**At1g29320 Transducin/WD40 repeat-like superfamily protein, Arabidopsis thaliana [AT1G29320]**

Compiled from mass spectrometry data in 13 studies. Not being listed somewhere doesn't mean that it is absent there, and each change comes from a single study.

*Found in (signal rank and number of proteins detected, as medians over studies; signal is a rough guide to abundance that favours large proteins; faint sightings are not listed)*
  mature pollen — no. 1600 of 3700 (1 study)
  root — no. 3100 of 6200 (2 studies, 1700 to 4500)
  seedling — no. 3300 of 6000 (2 studies, 2400 to 4300)
  seed — no. 4500 of 7800 (1 study)
  whole plant — no. 5200 of 8500 (2 studies, 3800 to 6600)

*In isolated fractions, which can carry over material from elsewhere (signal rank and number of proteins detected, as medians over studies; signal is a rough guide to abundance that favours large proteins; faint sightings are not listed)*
  inflorescence, nuclei-enriched extract — no. 950 of 3200 (1 study)

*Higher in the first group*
  imbibed (48 h) vs after-ripened seeds, monosomal fraction [seeds of Arabidopsis thaliana accession Col-0]: 6.5-fold (n=3)
  imbibed (48 h) vs after-ripened seeds, monosomal fraction [seeds of Arabidopsis thaliana accession Cvi-0]: 2.5-fold (n=3)

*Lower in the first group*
  Cvi-0 vs Col-0, imbibed seeds, monosomal fraction [seeds of Arabidopsis thaliana accession Cvi-0 vs seeds of Arabidopsis thaliana accession Col-0]: 9.2-fold (n=3)
  Cvi-0 vs Col-0, imbibed seeds, polysomal fraction [seeds of Arabidopsis thaliana accession Cvi-0 vs seeds of Arabidopsis thaliana accession Col-0]: 4.1-fold (n=3)
  heterozygous uS10c deletion vs wild type [3-day-old Arabidopsis thaliana seedlings]: 4-fold (n=3)
  nitrogen starvation vs control with nitrogen [Arabidopsis thaliana Col-0 plants]: 14-fold (n=4)
  nitrogen starvation vs control with nitrogen, in atg5 knockout [Arabidopsis thaliana plants]: quantified only in atg5 control (n=4)
  nitrogen starvation vs control with nitrogen, in atg7 knockout [Arabidopsis thaliana plants]: quantified only in atg7 control (n=4)
  nitrogen starvation vs control with nitrogen, in atg8 nine-gene mutant [Arabidopsis thaliana plants]: quantified only in atg8 control (n=4)

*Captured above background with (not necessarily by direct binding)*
  SPL-GFP anti-GFP pull-down vs input [anti-GFP pull-downs from nuclear extracts of induced inflorescences of Arabidopsis thaliana pSPL:SPL-GFP pAP1:AP1-GR ap1 cal plants at 9 days after induction vs nuclear extracts of induced inflorescences of Arabidopsis thaliana pSPL:SPL-GFP pAP1:AP1-GR ap1 cal plants at 9 days after induction]: 22-fold (n=4)
  TurboID-ROP6 pull-down vs TurboID-YFP alone, both IAA-treated [streptavidin pull-downs from 7-day-old Arabidopsis thaliana seedlings expressing TurboID-Venus-ROP6 vs streptavidin pull-downs from 7-day-old Arabidopsis thaliana seedlings expressing TurboID-YFP]: 8.9-fold (n=3)